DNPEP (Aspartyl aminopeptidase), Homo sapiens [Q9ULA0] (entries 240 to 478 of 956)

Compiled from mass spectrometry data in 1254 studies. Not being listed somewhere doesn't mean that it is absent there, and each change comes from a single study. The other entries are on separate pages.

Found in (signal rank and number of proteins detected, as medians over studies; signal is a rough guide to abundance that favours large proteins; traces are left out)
internal thoracic artery endothelial cells — no. 1000 of 3000 (1 study)
SIG-M5 cells — no. 1400 of 5800 (1 study)
NCI-H292 cells — no. 850 of 2000 (1 study)
nasal epithelium ALI culture (Homo sapiens with Severe acute respiratory syndrome coronavirus 2) — no. 1200 of 4300 (1 study)
OVSAHO cells — no. 1300 of 5000 (1 study)
SW480 cells — no. 1500 of 6700 (8 studies, middle half 1000 to 1800)
UPMM3 cells — no. 1100 of 3200 (1 study)
SCC13 cells — no. 1200 of 4400 (1 study)
SNU-423 cells — no. 1500 of 6600 (1 study)
N/TERT keratinocytes — no. 1300 of 4700 (1 study)
pancreatic tumor epithelium — no. 1100 of 3200 (1 study)
EA.hy926 cells — no. 1700 of 7900 (2 studies, 1600 to 1800)
Huh1 cells — no. 1500 of 5900 (2 studies, 1400 to 1500)
A2780 cells — no. 1500 of 6100 (4 studies, 1300 to 2500)
Ramos cells — no. 1300 of 4500 (5 studies, 1000 to 1700)
nasal epithelium ALI culture — no. 1300 of 4300 (1 study)
T cells — no. 1200 of 4000 (7 studies, 680 to 1800)
pelvis — no. 1400 of 5400 (1 study)
DKFZ-BT40 cells — no. 1400 of 5600 (1 study)
SK-MEL-28 cells — no. 1600 of 7000 (2 studies, 1300 to 1900)
ML-2 cells — no. 1500 of 5800 (1 study)
small airway — no. 990 of 2600 (1 study)
OCI-AML5 cells — no. 1500 of 5900 (1 study)
colon cancer cells — no. 1500 of 6100 (1 study)
right ventricle myocardium — no. 990 of 2600 (1 study)
bronchoalveolar lavage fluid — no. 1300 of 4600 (1 study)
DLD-1 cells — no. 1300 of 4200 (8 studies, middle half 1200 to 1300)
stratum corneum — no. 1200 of 3500 (1 study)
ACHN cells — no. 1100 of 3400 (1 study)
NUGC cells — no. 920 of 2200 (1 study)
breast — no. 1000 of 2600 (5 studies, 410 to 1100)
skull — no. 1300 of 4200 (2 studies, 1200 to 1300)
MDA-MB-231-LM2 cells — no. 1500 of 5600 (1 study)
colon organoids — no. 1100 of 3300 (3 studies, 860 to 1700)
monocyte-derived mature dendritic cells (Homo sapiens with Human alphaherpesvirus 2) — no. 1200 of 3900 (1 study)
PL45 cells — no. 970 of 2500 (1 study)
NB4 cells — no. 1400 of 4900 (2 studies, 1200 to 1600)
adipocytes — no. 1200 of 3700 (2 studies, 910 to 1500)
MDA-MB-468 cells — no. 1500 of 5600 (5 studies, 750 to 1800)
Capan-2 cells — no. 1200 of 3700 (2 studies)
HK-2 cells (Homo sapiens with Severe acute respiratory syndrome coronavirus 2) — no. 1300 of 4300 (1 study)
MM6 cells — no. 1500 of 5900 (1 study)
hTERT RPE-1 cells — no. 1700 of 7100 (3 studies, 1500 to 2200)
oocytes — no. 860 of 1900 (1 study)
HFF-1 cells (Homo sapiens with Human betaherpesvirus 5) — no. 1400 of 5100 (1 study)
skeletal muscle — no. 920 of 2200 (13 studies, middle half 820 to 1300)
HCT116 cells — no. 1500 of 5600 (30 studies, middle half 1200 to 1900)
nasal secretions — no. 740 of 1400 (1 study)
CaOV3 cells — no. 1400 of 5000 (1 study)
activated CD4+ T cells — no. 1200 of 3400 (1 study)
HaCaT cells — no. 1300 of 3900 (7 studies, 540 to 4000)
right atrial appendage — no. 1300 of 3900 (1 study)
CD34+ bone marrow cells — no. 1300 of 4100 (1 study)
EOL-1 cells — no. 1500 of 5900 (1 study)
CD8+ T cell clones — no. 1100 of 2800 (1 study)
hepatocyte spheroids — no. 1100 of 3200 (3 studies, 1100 to 1400)
endothelial colony forming cells — no. 1800 of 8300 (1 study)
THP-1 cells (Homo sapiens with Semliki Forest virus) — no. 1400 of 4900 (1 study)
myocardium — no. 1100 of 2800 (1 study)
SUM159PT cells — no. 1500 of 5600 (5 studies, 980 to 3000)
KM12C cells — no. 1700 of 6800 (1 study)
BxPC-3 cells — no. 1200 of 3300 (3 studies, 1200 to 1400)
SET-2 cells — no. 1600 of 5900 (1 study)
LOUCY cells — no. 1200 of 3600 (1 study)
hepatic stellate cells — no. 1600 of 6400 (1 study)
C3A cells — no. 1200 of 3400 (1 study)
ocular surface — no. 820 of 1600 (1 study)
brain — no. 1400 of 4900 (4 studies, 980 to 1600)
brown adipocytes — no. 1100 of 3100 (1 study)
dermal fibroblasts — no. 1600 of 5800 (7 studies, 1300 to 2600)
breast lobules — no. 620 of 900 (1 study)
UPMM2 cells — no. 1100 of 3000 (1 study)
bone marrow leukemic blasts — no. 970 of 2200 (1 study)
thyroid — no. 910 of 1900 (2 studies, 640 to 1200)
placenta — no. 950 of 2100 (2 studies, 790 to 1100)
HD-MB03 cells — no. 1400 of 4300 (2 studies, 1200 to 1500)
soleus muscle — no. 1400 of 4700 (2 studies, 600 to 2300)
TT cells — no. 1900 of 8100 (1 study)
BJ-5ta cells — no. 1700 of 6400 (1 study)
endometrium — no. 1300 of 4000 (1 study)
skeletal muscle fibers — no. 980 of 2200 (5 studies, 670 to 2100)
myospheres — no. 1100 of 2500 (1 study)
monocyte-derived mature dendritic cells — no. 1300 of 3900 (1 study)
frontal cortex — no. 1400 of 4100 (3 studies, 940 to 1900)
semen — no. 900 of 1800 (1 study)
meninges — no. 1100 of 2800 (2 studies, 1000 to 1200)
SQ20B cells — no. 1200 of 3200 (1 study)
bone marrow plasma cells — no. 1500 of 4900 (2 studies, 760 to 2200)
AML cells — no. 1600 of 5800 (4 studies, 790 to 2300)
Hs 766T cells — no. 1100 of 2700 (1 study)
Jurkat cells — no. 1700 of 6300 (16 studies, middle half 1400 to 1900)
HPAC cells — no. 1400 of 4300 (2 studies, 1100 to 1700)
SK-MEL-2 cells — no. 1700 of 6600 (1 study)
infrarenal aorta — no. 1000 of 2300 (1 study)
pancreatic ductal adenocarcinoma xenograft (Homo sapiens with Mus musculus) — no. 1100 of 2800 (1 study)
Kasumi-1 cells — no. 1400 of 4500 (3 studies, 820 to 2300)
monocyte-derived macrophages — no. 1600 of 5700 (7 studies, 1100 to 3700)
hepatic progenitor cells — no. 1300 of 3400 (1 study)
pericytes (Homo sapiens with Human immunodeficiency virus 1 with Severe acute respiratory syndrome coronavirus 2) — no. 1800 of 6500 (1 study)
UMRC-2 cells — no. 1100 of 2400 (1 study)
head and neck squamous cell carcinoma tumor — no. 2100 of 9200 (1 study)
epithelium overlying fibroblastic foci — no. 1100 of 2500 (1 study)
iPS cells — no. 1900 of 7100 (2 studies, 1700 to 2100)
pancreatic tumor stroma — no. 960 of 1900 (1 study)
pelvis bone marrow — no. 1600 of 5500 (1 study)
testis — no. 1400 of 3900 (2 studies, 1200 to 1500)
meningioma — no. 880 of 1600 (2 studies, 660 to 1100)
telencephalic organoids — no. 1700 of 5900 (1 study)
T24 cells — no. 1500 of 4400 (4 studies, 1200 to 1600)
HLE-B3 cells — no. 1500 of 4600 (1 study)
Calu-3 cells — no. 1900 of 7400 (2 studies, 1300 to 2500)
UT-7 cells — no. 1700 of 5900 (1 study)
PLB-985 cells — no. 1700 of 5900 (1 study)
K562 cells — no. 1700 of 6000 (22 studies, middle half 1300 to 2000)
NB1 cells — no. 2000 of 8300 (2 studies, 1700 to 2300)
white matter — no. 1200 of 3100 (4 studies, 820 to 2300)
olfactory bulb — no. 1200 of 3000 (2 studies, 1100 to 1400)
monocyte-derived mature dendritic cells (Homo sapiens with Human alphaherpesvirus 1) — no. 1400 of 3900 (1 study)
HPDE cells — no. 1100 of 2500 (1 study)
MOLM-13 cells — no. 1500 of 4800 (4 studies, 1100 to 1800)
DKFZ-BT66 cells — no. 1700 of 5700 (1 study)
ERα-CALUX cells — no. 1500 of 4700 (1 study)
THP-1 macrophages — no. 1600 of 4900 (7 studies, 1100 to 4800)
SKM-1 cells — no. 1700 of 6000 (1 study)
H292 cells — no. 920 of 1700 (1 study)
kidney cortex — no. 1300 of 3100 (3 studies, 380 to 1500)
SUIT-2 cells — no. 1100 of 2500 (1 study)
foreskin fibroblasts — no. 1200 of 3000 (3 studies, 1100 to 2100)
HFFF-TERT fibroblasts (Homo sapiens with human cytomegalovirus) — no. 1700 of 5800 (1 study)
IMR-90 cells — no. 1900 of 7500 (1 study)
OCI-AML2 cells — no. 1600 of 5200 (2 studies, 1600 to 1700)
patient-derived glioblastoma cells — no. 1400 of 4100 (1 study)
cerebral organoids — no. 1900 of 6800 (5 studies, 760 to 2600)
OCI-AML3 cells — no. 1500 of 4300 (3 studies, 860 to 1600)
muscle-tendon tissue — no. 1200 of 3000 (1 study)
circulating osteoprogenitor cells — no. 1200 of 2900 (1 study)
fibroblastic foci — no. 1000 of 2000 (2 studies, 740 to 1300)
U251 cells — no. 1700 of 5400 (3 studies, 960 to 2200)
bronchial epithelial cells — no. 1500 of 4600 (2 studies, 1200 to 1900)
tubulointerstitium — no. 820 of 1300 (1 study)
surgical drain fluid — no. 940 of 1700 (1 study)
Caki-2 cells — no. 1300 of 3300 (1 study)
MCF7-TR cells — no. 820 of 1300 (1 study)
iPSC-derived myoblasts — no. 1700 of 5700 (1 study)
THP-1 cells — no. 1600 of 5000 (16 studies, middle half 1500 to 2000)
H460 cells — no. 1600 of 4800 (2 studies, 1100 to 2000)
Calu-3 cells (Homo sapiens with Severe acute respiratory syndrome coronavirus 2) — no. 2000 of 7400 (4 studies, 1300 to 3100)
duodenum — no. 840 of 1300 (2 studies, 770 to 910)
SH-SY5Y cells — no. 2000 of 7500 (11 studies, middle half 1800 to 2400)
H226 cells — no. 1300 of 3100 (1 study)
OCI-Ly1 cells — no. 2100 of 7900 (1 study)
C1R cells — no. 1100 of 2200 (1 study)
tumor interstitial fluid — no. 1100 of 2200 (1 study)
bone marrow mesenchymal stromal cells — no. 1600 of 4800 (2 studies, 1400 to 1800)
SW1990 cells — no. 1900 of 7000 (1 study)
TEX cells — no. 1900 of 6800 (1 study)
MDA-MB-415 cells — no. 1500 of 4000 (1 study)
limbal epithelial stem cells — no. 1500 of 4100 (1 study)
SD-1 cells — no. 1800 of 5700 (1 study)
RC-K8 cells — no. 2100 of 7800 (1 study)
CD8+ CAR-T cells — no. 1900 of 6400 (1 study)
CHLA-266 cells — no. 1200 of 2700 (1 study)
SK-HEP-1 cells — no. 1400 of 3600 (1 study)
ovarian carcinoma — no. 1600 of 4400 (1 study)
pancreatic β-like cell spheroids — no. 1100 of 2400 (1 study)
MOLT-4 cells — no. 1800 of 5600 (2 studies, 1600 to 1900)
MKN cells — no. 1100 of 2200 (1 study)
umbilical cord blood — no. 1100 of 2200 (1 study)
OECM-1 cells — no. 1900 of 6700 (1 study)
Ewing sarcoma xenograft tumors (Homo sapiens with Mus musculus) — no. 1800 of 5600 (1 study)
cancer-associated fibroblasts — no. 1900 of 6700 (2 studies, 1300 to 2600)
HepaRG cells — no. 1100 of 2200 (3 studies, 1000 to 1300)
iPSC-derived cardiomyocyte differentiation culture — no. 1600 of 4400 (1 study)
Ewing sarcoma cells — no. 2000 of 7300 (1 study)
amnion — no. 1100 of 2100 (1 study)
pericytes (Homo sapiens with Severe acute respiratory syndrome coronavirus 2) — no. 1900 of 6500 (1 study)
IGROV1 cells — no. 1700 of 5200 (1 study)
peripheral blood AML blasts — no. 1800 of 5500 (1 study)
mammary epithelial and breast cancer cell lines — no. 1600 of 4300 (1 study)
dental pulp stem cells — no. 1600 of 4400 (1 study)
JSQ-3 cells — no. 1400 of 3300 (1 study)
GSC456 glioblastoma stem cells — no. 2000 of 7000 (1 study)
cerebral cortex — no. 1800 of 5500 (5 studies, 1700 to 3000)
BeWo b30 cells — no. 1500 of 4000 (1 study)
D283 Med cells — no. 2400 of 9600 (1 study)
Mono-Mac-6 cells — no. 1900 of 6000 (1 study)
LS174T cells — no. 1700 of 4700 (2 studies, 1300 to 2000)
thymus — no. 1300 of 3100 (1 study)
SK-N-SH cells (Homo sapiens with Severe acute respiratory syndrome coronavirus 2) — no. 1600 of 4600 (1 study)
thrombus — no. 1000 of 1800 (2 studies, 690 to 1400)
MCF10A cells — no. 1600 of 4500 (10 studies, middle half 1600 to 1800)
CCRF-CEM cells — no. 1500 of 3600 (1 study)
gingival crevicular fluid (Homo sapiens with microbial community) — no. 1200 of 2500 (1 study)
exocrine pancreas parenchyma — no. 1200 of 2500 (1 study)
HCC1937 cells — no. 1600 of 4100 (1 study)
KGN cells — no. 1600 of 4100 (3 studies, 1200 to 1700)
gastric tumor tissue immune cells — no. 990 of 1600 (1 study)
aortic endothelial cells — no. 1900 of 6100 (2 studies, 1300 to 2500)
HFF-1 cells — no. 1700 of 4700 (4 studies, 1400 to 1800)
SEM cells — no. 2200 of 8100 (1 study)
AGS cells — no. 1800 of 5300 (3 studies, 1400 to 1900)
PNT1A cells — no. 1800 of 5300 (1 study)
2102Ep cells — no. 1400 of 3200 (1 study)
kidney tubular epithelial cells — no. 2400 of 9200 (1 study)
SCC61 cells — no. 1400 of 3300 (1 study)
iPSC-derived midbrain progenitor cells — no. 2000 of 6700 (1 study)
peripheral blood leukemia cells — no. 1900 of 5600 (3 studies, 1800 to 1900)
gastric cancer cell lines — no. 2200 of 7500 (1 study)
placental villi — no. 1400 of 3200 (1 study)
CD4+ CAR-T cells — no. 1800 of 5100 (1 study)
HBEC3-KT cells — no. 1700 of 4600 (1 study)
NCI-H838 cells — no. 1400 of 3100 (1 study)
SW48 cells — no. 1500 of 3400 (1 study)
BT-549 cells — no. 1900 of 5900 (4 studies, 1300 to 2300)
SU.86.86 cells — no. 2200 of 7900 (1 study)
Purkinje cells — no. 1500 of 3400 (1 study)
ME-1 cells — no. 1900 of 5800 (1 study)
COR-L24 cells — no. 2300 of 8500 (1 study)
intermediate monocytes — no. 1600 of 4100 (1 study)
terminal ileum — no. 990 of 1500 (1 study)
SUIT-2.028 cells — no. 1100 of 1700 (1 study)
ES-2 cells — no. 1800 of 4800 (1 study)
NCI-H1650 cells — no. 1500 of 3300 (1 study)
LNCaP cells — no. 2000 of 6100 (6 studies, 1600 to 2900)
B-ALL cells — no. 1100 of 1800 (1 study)
NT2-D1 cells — no. 1800 of 4800 (1 study)
differentiated neurons — no. 1500 of 3200 (1 study)
sputum — no. 1200 of 2200 (2 studies, 810 to 1600)
type 1 skeletal muscle fibers — no. 1100 of 1900 (1 study)
HFF-1 cells (Homo sapiens with Monkeypox virus) — no. 1400 of 3000 (1 study)
middle temporal gyrus — no. 1500 of 3200 (1 study)
hippocampal graft (Homo sapiens with Mus musculus) — no. 2300 of 7600 (1 study)
high-grade glioma — no. 1500 of 3500 (2 studies, 1400 to 1600)
GP2d cells — no. 2000 of 6200 (1 study)
MOLT-16 cells — no. 1500 of 3400 (1 study)
gastric tumor tissue — no. 1000 of 1500 (1 study)
KM12SM cells — no. 2100 of 6700 (1 study)
WM239A cells — no. 2200 of 7200 (1 study)
Panc-1 cells — no. 2000 of 5900 (7 studies, 590 to 4400)